**Protein content of mouse brain interstitial fluid collected by intracerebral microdialysis (rows 1–254 of 509)**

Interstitial fluid bathes brain cells and drains into the cerebrospinal fluid, carrying proteins secreted or released by neurons and glia as well as those entering from blood. Here it was sampled by microdialysis, in which a probe with a permeable membrane is implanted in the brain and perfused. The collections come from amyloid precursor protein transgenic mice, a model of Alzheimer's disease amyloid pathology, and from C57Bl/6J controls, and both genotypes are combined.

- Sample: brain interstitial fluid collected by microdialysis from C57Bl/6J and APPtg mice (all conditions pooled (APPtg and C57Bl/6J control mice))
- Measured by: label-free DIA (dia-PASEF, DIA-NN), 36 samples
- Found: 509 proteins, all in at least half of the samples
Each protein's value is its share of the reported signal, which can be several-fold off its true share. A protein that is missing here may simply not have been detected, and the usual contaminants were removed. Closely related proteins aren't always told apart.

- Alb, Albumin — 33%
- Ckb, Creatine kinase B-type — 4.5%
- Serpina1d, Alpha-1-antitrypsin 1-4 — 3.7%
- Sod1, Superoxide dismutase [Cu-Zn] — 3%
- Eno2, Gamma-enolase — 2.8%
- Tf, Serotransferrin — 2.5%
- Ubb/Ubc/Rps27a/…, Polyubiquitin-B — 1.7%
- Got1, Aspartate aminotransferase, cytoplasmic — 1.6%
- Ptms, Parathymosin — 1.5%
- Gapdh, Glyceraldehyde-3-phosphate dehydrogenase — 1.4%
- Cst3, Cystatin-C — 1.1%
- Tpi1, Triosephosphate isomerase — 1.1%
- Ywhaz, 14-3-3 protein zeta/delta — 1.1%
- Ptgds, Prostaglandin-H2 D-isomerase — 1.1%
- Mdh1, Malate dehydrogenase, cytoplasmic — 0.97%
- Hpx, Hemopexin — 0.96%
- Serpina3k, Serine protease inhibitor A3K — 0.95%
- Tuba1a, Tubulin alpha-1A chain — 0.86%
- Tuba4a, Tubulin alpha-4A chain — 0.84%
- Ces1c, Carboxylesterase 1C — 0.83%
- Ttr, Transthyretin — 0.8%
- Actb/Actg1, Actin, cytoplasmic 1 — 0.69%
- Pcp4, Calmodulin regulator protein PCP4 — 0.64%, detected in 34 of 36
- Serpinc1, Antithrombin-III — 0.56%, detected in 35 of 36
- Pkm, Pyruvate kinase PKM — 0.54%
- Actbl2, Beta-actin-like protein 2 — 0.51%
- Hspa8, Heat shock cognate 71 kDa protein — 0.48%
- Serpina1e, Alpha-1-antitrypsin 1-5 — 0.47%, detected in 35 of 36
- Tubb2a, Tubulin beta-2A chain — 0.43%
- Serpina1a, Alpha-1-antitrypsin 1-1 — 0.43%
- Gc, Vitamin D-binding protein — 0.43%
- Ppia, Peptidyl-prolyl cis-trans isomerase A — 0.41%
- Pebp1, Phosphatidylethanolamine-binding protein 1 — 0.39%
- Pgk1, Phosphoglycerate kinase 1 — 0.39%
- Orm1, Alpha-1-acid glycoprotein 1 — 0.39%
- Tubb3, Tubulin beta-3 chain — 0.38%, detected in 35 of 36
- Dync1h1, Cytoplasmic dynein 1 heavy chain 1 — 0.38%, detected in 31 of 36
- Ldhb, L-lactate dehydrogenase B chain — 0.38%
- Serpina1b, Alpha-1-antitrypsin 1-2 — 0.37%
- Calb1, Calbindin — 0.31%, detected in 34 of 36
- Aldoa, Fructose-bisphosphate aldolase A — 0.3%
- Pzp, Pregnancy zone protein — 0.29%, detected in 35 of 36
- Apoa1, Apolipoprotein A-I — 0.29%
- Chgb, Secretogranin-1 — 0.29%
- Eno1, Alpha-enolase — 0.28%
- Kng1, Kininogen-1 — 0.27%, detected in 35 of 36
- Basp1, Brain acid soluble protein 1 — 0.27%
- Prdx6, Peroxiredoxin-6 — 0.26%
- Map2, Microtubule-associated protein 2 — 0.26%, detected in 35 of 36
- Serpina3m, Serine protease inhibitor A3M — 0.26%
- Cp, Ceruloplasmin — 0.25%
- C3, Complement C3 — 0.25%
- Penk, Proenkephalin-A — 0.24%, detected in 33 of 36
- Ywhae, 14-3-3 protein epsilon — 0.21%
- Calm1/Calm2/Calm3, Calmodulin-1 — 0.21%, detected in 32 of 36
- Gdi1, Rab GDP dissociation inhibitor alpha — 0.2%
- Pgam1, Phosphoglycerate mutase 1 — 0.2%
- Ldha, L-lactate dehydrogenase A chain — 0.19%
- Ywhag, 14-3-3 protein gamma — 0.19%
- Hsp90ab1, Heat shock protein HSP 90-beta — 0.18%, detected in 35 of 36
- Dpysl2, Dihydropyrimidinase-related protein 2 — 0.18%
- Ctsb, Cathepsin B — 0.17%, detected in 35 of 36
- Ahsg, Alpha-2-HS-glycoprotein — 0.17%, detected in 35 of 36
- Blmh, Bleomycin hydrolase — 0.16%, detected in 35 of 36
- Eif4a2, Eukaryotic initiation factor 4A-II — 0.15%
- Uchl1, Ubiquitin carboxyl-terminal hydrolase isozyme L1 — 0.15%
- Hexb, Beta-hexosaminidase subunit beta — 0.15%, detected in 35 of 36
- Wdr1, WD repeat-containing protein 1 — 0.15%, detected in 35 of 36
- Pvalb, Parvalbumin alpha — 0.14%, detected in 35 of 36
- Trap1, Heat shock protein 75 kDa, mitochondrial — 0.14%, detected in 34 of 36
- Glul, Glutamine synthetase — 0.14%, detected in 33 of 36
- Ywhah, 14-3-3 protein eta — 0.14%
- Obp1a, Odorant-binding protein 1a — 0.13%, detected in 33 of 36
- Apoa4, Apolipoprotein A-IV — 0.13%, detected in 31 of 36
- Psap, Prosaposin — 0.13%, detected in 31 of 36
- Tubb4a, Tubulin beta-4A chain — 0.13%, detected in 35 of 36
- Afm, Afamin — 0.13%, detected in 33 of 36
- Nfasc, Neurofascin — 0.13%, detected in 34 of 36
- Impa1, Inositol monophosphatase 1 — 0.12%, detected in 35 of 36
- Mug1, Murinoglobulin-1 — 0.12%, detected in 35 of 36
- Apoe, Apolipoprotein E — 0.12%, detected in 34 of 36
- Gpi, Glucose-6-phosphate isomerase — 0.12%
- Npepps, Puromycin-sensitive aminopeptidase — 0.11%
- H4c1, Histone H4 — 0.11%
- Ppp3ca, Protein phosphatase 3 catalytic subunit alpha — 0.11%, detected in 34 of 36
- Hk1, Hexokinase-1 — 0.11%, detected in 35 of 36
- Psma2, Proteasome subunit alpha type-2 — 0.11%
- Fscn1, Fascin — 0.11%, detected in 35 of 36
- Serpina6, Corticosteroid-binding globulin — 0.1%, detected in 34 of 36
- Ywhab, 14-3-3 protein beta/alpha — 0.1%
- Pld3, 5'-3' exonuclease PLD3 — 0.1%, detected in 35 of 36
- Ca2, Carbonic anhydrase 2 — 0.1%
- Gsn, Gelsolin — 0.1%
- Rab1a, Ras-related protein Rab-1A — 0.1%, detected in 33 of 36
- Ddt, D-dopachrome decarboxylase — 0.099%, detected in 33 of 36
- Epdr1, Mammalian ependymin-related protein 1 — 0.098%, detected in 34 of 36
- Psmb2, Proteasome subunit beta type-2 — 0.097%, detected in 35 of 36
- Fkbp1a, Peptidyl-prolyl cis-trans isomerase FKBP1A — 0.095%, detected in 34 of 36
- Arpc4, Actin-related protein 2/3 complex subunit 4 — 0.092%, detected in 32 of 36
- App, Amyloid-beta precursor protein — 0.09%, detected in 34 of 36
- Dsp, Desmoplakin — 0.09%
- Taldo1, Transaldolase — 0.087%
- Pcbp2, Poly(rC)-binding protein 2 — 0.086%, detected in 31 of 36
- Nefm, Neurofilament medium polypeptide — 0.086%, detected in 35 of 36
- Hnrnpk, Heterogeneous nuclear ribonucleoprotein K — 0.085%, detected in 35 of 36
- Nrcam, Neuronal cell adhesion molecule — 0.084%, detected in 34 of 36
- Fbxo2, F-box only protein 2 — 0.084%, detected in 33 of 36
- Aldoc, Fructose-bisphosphate aldolase C — 0.084%
- Anp32a, Acidic leucine-rich nuclear phosphoprotein 32 family member A — 0.083%, detected in 35 of 36
- Txnrd1, Thioredoxin reductase 1, cytoplasmic — 0.083%, detected in 35 of 36
- Gda, Guanine deaminase — 0.081%
- Map1a, Microtubule-associated protein 1A — 0.081%
- Scrn1, Secernin-1 — 0.08%, detected in 35 of 36
- Vcp, Transitional endoplasmic reticulum ATPase — 0.08%, detected in 35 of 36
- Slc12a5, Solute carrier family 12 member 5 — 0.079%, detected in 34 of 36
- Ina, Alpha-internexin — 0.077%, detected in 34 of 36
- Ctsd, Cathepsin D — 0.074%, detected in 35 of 36
- Park7, Parkinson disease protein 7 homolog — 0.073%
- Set, Protein SET — 0.072%, detected in 31 of 36
- Tubb5, Tubulin beta-5 chain — 0.072%, detected in 32 of 36
- Hsp90aa1, Heat shock protein HSP 90-alpha — 0.071%, detected in 34 of 36
- Col1a2, Collagen alpha-2(I) chain — 0.07%, detected in 29 of 36
- Sema7a, Semaphorin-7A — 0.068%
- Prdx2, Peroxiredoxin-2 — 0.067%
- Ntm, Neurotrimin — 0.066%, detected in 32 of 36
- Amph, Amphiphysin — 0.064%, detected in 35 of 36
- Cycs, Cytochrome c, somatic — 0.064%, detected in 32 of 36
- Pdxp, Chronophin — 0.064%, detected in 32 of 36
- Usp5, Ubiquitin carboxyl-terminal hydrolase 5 — 0.063%, detected in 32 of 36
- Tkt, Transketolase — 0.063%
- Gstm1, Glutathione S-transferase Mu 1 — 0.063%
- Actn1, Alpha-actinin-1 — 0.063%, detected in 35 of 36
- Txndc17, Thioredoxin domain-containing protein 17 — 0.062%, detected in 28 of 36
- Mif, Macrophage migration inhibitory factor — 0.062%, detected in 32 of 36
- Sirpa, Tyrosine-protein phosphatase non-receptor type substrate 1 — 0.061%, detected in 23 of 36
- Sptan1, Spectrin alpha chain, non-erythrocytic 1 — 0.061%, detected in 35 of 36
- Ddx39b, Spliceosome RNA helicase Ddx39b — 0.061%, detected in 32 of 36
- Clu, Clusterin — 0.06%, detected in 32 of 36
- Agt, Angiotensinogen — 0.059%, detected in 35 of 36
- Psma6, Proteasome subunit alpha type-6 — 0.058%, detected in 33 of 36
- Mt3, Metallothionein-3 — 0.057%, detected in 35 of 36
- Hspa4, Heat shock 70 kDa protein 4 — 0.057%, detected in 35 of 36
- Hnrnpa2b1, Heterogeneous nuclear ribonucleoproteins A2/B1 — 0.057%, detected in 31 of 36
- Tmsb4x, Thymosin beta-4 — 0.056%, detected in 34 of 36
- Ctss, Cathepsin S — 0.056%, detected in 30 of 36
- Lasp1, LIM and SH3 domain protein 1 — 0.056%, detected in 34 of 36
- Nudt3, Diphosphoinositol polyphosphate phosphohydrolase 1 — 0.055%, detected in 30 of 36
- Ncam1, Neural cell adhesion molecule 1 — 0.055%
- Cpq, Carboxypeptidase Q — 0.055%, detected in 29 of 36
- Ddah1, N(G),N(G)-dimethylarginine dimethylaminohydrolase 1 — 0.054%, detected in 32 of 36
- Ighg2b, Immunoglobulin heavy constant gamma 2B — 0.052%, detected in 28 of 36
- Cspg5, Chondroitin sulfate proteoglycan 5 — 0.051%, detected in 27 of 36
- Ighm, Immunoglobulin heavy constant mu — 0.051%, detected in 31 of 36
- Got2, Aspartate aminotransferase, mitochondrial — 0.051%, detected in 31 of 36
- Obp1b, Odorant-binding protein 1b — 0.05%, detected in 27 of 36
- Nrxn1, Neurexin-1 — 0.05%, detected in 34 of 36
- Enpp5, Ectonucleotide pyrophosphatase/phosphodiesterase family member 5 — 0.05%, detected in 33 of 36
- Thy1, Thy-1 membrane glycoprotein — 0.05%, detected in 35 of 36
- Gdi2, Rab GDP dissociation inhibitor beta — 0.05%, detected in 34 of 36
- Pura, Transcriptional activator protein Pur-alpha — 0.05%, detected in 31 of 36
- Ighg1, Ig gamma-1 chain C region secreted form — 0.05%, detected in 28 of 36
- Cfb, Complement factor B — 0.05%, detected in 31 of 36
- Prdx1, Peroxiredoxin-1 — 0.049%, detected in 32 of 36
- Gfap, Glial fibrillary acidic protein — 0.049%, detected in 23 of 36
- Dstn, Destrin — 0.049%, detected in 33 of 36
- Psma4, Proteasome subunit alpha type-4 — 0.048%, detected in 34 of 36
- Jup, Junction plakoglobin — 0.048%, detected in 35 of 36
- Prdx4, Peroxiredoxin-4 — 0.047%, detected in 28 of 36
- Mdh2, Malate dehydrogenase, mitochondrial — 0.047%, detected in 35 of 36
- Qdpr, Dihydropteridine reductase — 0.047%, detected in 30 of 36
- Psma7, Proteasome subunit alpha type-7 — 0.046%, detected in 33 of 36
- Psmb6, Proteasome subunit beta type-6 — 0.046%, detected in 31 of 36
- Gsr, Glutathione reductase, mitochondrial — 0.046%, detected in 34 of 36
- Pfn1, Profilin-1 — 0.046%, detected in 32 of 36
- Pgm1, Phosphoglucomutase-1 — 0.045%, detected in 33 of 36
- Pdxk, Pyridoxal kinase — 0.044%
- Dkk3, Dickkopf-related protein 3 — 0.044%, detected in 32 of 36
- Actr3, Actin-related protein 3 — 0.044%, detected in 34 of 36
- Negr1, Neuronal growth regulator 1 — 0.044%, detected in 33 of 36
- Arf3/Arf1, ADP-ribosylation factor 3 — 0.043%
- Ppp2r1a, Serine/threonine-protein phosphatase 2A 65 kDa regulatory subunit A alpha isoform — 0.043%, detected in 29 of 36
- Crym, Ketimine reductase mu-crystallin — 0.043%, detected in 34 of 36
- Hdhd2, Haloacid dehalogenase-like hydrolase domain-containing protein 2 — 0.043%, detected in 30 of 36
- Pafah1b2, Platelet-activating factor acetylhydrolase IB subunit alpha2 — 0.043%, detected in 33 of 36
- Inhca, Inhibitor of carbonic anhydrase — 0.042%, detected in 28 of 36
- Bcan, Brevican core protein — 0.042%, detected in 30 of 36
- Eef2, Elongation factor 2 — 0.042%, detected in 34 of 36
- Ube2n, Ubiquitin-conjugating enzyme E2 N — 0.042%, detected in 35 of 36
- Cndp2, Cytosolic non-specific dipeptidase — 0.042%, detected in 29 of 36
- Cs, Citrate synthase, mitochondrial — 0.042%, detected in 31 of 36
- Pygb, Glycogen phosphorylase, brain form — 0.041%, detected in 30 of 36
- Ywhaq, 14-3-3 protein theta — 0.04%
- Rnpep, Aminopeptidase B — 0.04%, detected in 25 of 36
- Mup20, Major urinary protein 20 — 0.04%, detected in 22 of 36
- Scg2, Secretogranin-2 — 0.039%, detected in 32 of 36
- Akr1a1, Aldo-keto reductase family 1 member A1 — 0.039%, detected in 34 of 36
- Ncl, Nucleolin — 0.039%, detected in 28 of 36
- Lap3, Cytosol aminopeptidase — 0.039%
- Psat1, Phosphoserine aminotransferase — 0.038%, detected in 33 of 36
- Epb41l3, Band 4.1-like protein 3 — 0.038%, detected in 33 of 36
- Cadm4, Cell adhesion molecule 4 — 0.038%, detected in 28 of 36
- Hsph1, Heat shock protein 105 kDa — 0.037%, detected in 31 of 36
- Psmb4, Proteasome subunit beta type-4 — 0.037%, detected in 30 of 36
- Cfl1, Cofilin-1 — 0.036%, detected in 33 of 36
- Lgalsl, Galectin-related protein — 0.036%, detected in 32 of 36
- Cpe, Carboxypeptidase E — 0.036%, detected in 32 of 36
- Omg, Oligodendrocyte-myelin glycoprotein — 0.036%, detected in 29 of 36
- Tubb6, Tubulin beta-6 chain — 0.036%, detected in 30 of 36
- Lta4h, Leukotriene A-4 hydrolase — 0.035%, detected in 35 of 36
- Selenbp1, Methanethiol oxidase — 0.035%, detected in 30 of 36
- F2, Prothrombin — 0.034%, detected in 27 of 36
- Psma5, Proteasome subunit alpha type-5 — 0.034%, detected in 33 of 36
- Uba1, Ubiquitin-like modifier-activating enzyme 1 — 0.033%
- Ncdn, Neurochondrin — 0.033%, detected in 29 of 36
- Serpini1, Neuroserpin — 0.033%, detected in 30 of 36
- Idi1, Isopentenyl-diphosphate Delta-isomerase 1 — 0.032%, detected in 33 of 36
- Pcsk1n, ProSAAS — 0.032%, detected in 32 of 36
- Tceal5, Transcription elongation factor A protein-like 5 — 0.031%, detected in 32 of 36
- Ambp, Protein AMBP — 0.031%, detected in 27 of 36
- Csf1r, Macrophage colony-stimulating factor 1 receptor — 0.03%, detected in 30 of 36
- Adk, Adenosine kinase — 0.03%, detected in 29 of 36
- Nme1, Nucleoside diphosphate kinase A — 0.03%
- Pepd, Xaa-Pro dipeptidase — 0.03%, detected in 30 of 36
- Cfd, Complement factor D — 0.03%, detected in 31 of 36
- Cmpk1, UMP-CMP kinase — 0.03%, detected in 33 of 36
- Pak1, Serine/threonine-protein kinase PAK 1 — 0.029%, detected in 30 of 36
- Crmp1, Dihydropyrimidinase-related protein 1 — 0.029%, detected in 32 of 36
- Anxa2, Annexin A2 — 0.029%, detected in 34 of 36
- Akap5, A-kinase anchor protein 5 — 0.029%, detected in 35 of 36
- Ppid, Peptidyl-prolyl cis-trans isomerase D — 0.029%, detected in 32 of 36
- Clstn1, Calsyntenin-1 — 0.029%, detected in 28 of 36
- Glo1, Lactoylglutathione lyase — 0.028%, detected in 29 of 36
- Cotl1, Coactosin-like protein — 0.028%, detected in 35 of 36
- Cntn1, Contactin-1 — 0.028%, detected in 34 of 36
- Cbr3, Carbonyl reductase [NADPH] 3 — 0.028%, detected in 24 of 36
- Stmn1, Stathmin — 0.027%, detected in 32 of 36
- Plg, Plasminogen — 0.027%, detected in 30 of 36
- Map3k2, Mitogen-activated protein kinase kinase kinase 2 — 0.026%, detected in 21 of 36
- Ppp2cb/Ppp2ca, Serine/threonine-protein phosphatase 2A catalytic subunit beta isoform — 0.026%, detected in 26 of 36
- Adss1, Adenylosuccinate synthetase isozyme 1 — 0.026%, detected in 26 of 36
- Dnm1, Dynamin-1 — 0.026%, detected in 26 of 36
- Psma3, Proteasome subunit alpha type-3 — 0.026%, detected in 32 of 36
- Ak1, Adenylate kinase isoenzyme 1 — 0.026%, detected in 33 of 36
- Actr2, Actin-related protein 2 — 0.026%, detected in 27 of 36
- Arpc2, Actin-related protein 2/3 complex subunit 2 — 0.025%, detected in 27 of 36
- Arhgdia, Rho GDP-dissociation inhibitor 1 — 0.025%, detected in 30 of 36
- Psmb3, Proteasome subunit beta type-3 — 0.025%, detected in 33 of 36
- Cap1, Adenylyl cyclase-associated protein 1 — 0.024%, detected in 33 of 36
- Hnrnpu, Heterogeneous nuclear ribonucleoprotein U — 0.024%, detected in 27 of 36
- Man2b1, Lysosomal alpha-mannosidase — 0.024%, detected in 28 of 36
- Psmb5, Proteasome subunit beta type-5 — 0.024%, detected in 29 of 36
- Apex1, DNA repair nuclease/redox regulator APEX1 — 0.024%, detected in 29 of 36
- C4b, Complement C4-B — 0.024%, detected in 29 of 36
- Tagln3, Transgelin-3 — 0.024%, detected in 26 of 36

Plasma-derived proteins such as albumin, serotransferrin, alpha-1-antitrypsin isoforms, hemopexin and vitamin D-binding protein sit near the top, reflecting exchange between blood and brain fluids. Abundant neuronal and glial cytosolic proteins, including brain creatine kinase, gamma-enolase, Sod1 and calbindin, also rank highly and may partly reflect tissue disturbance around the implanted probe. Values are each protein's share of the total measured protein signal, not absolute amounts. The replicates include repeated collections from about a dozen mice (six per genotype), so they are not all independent animals.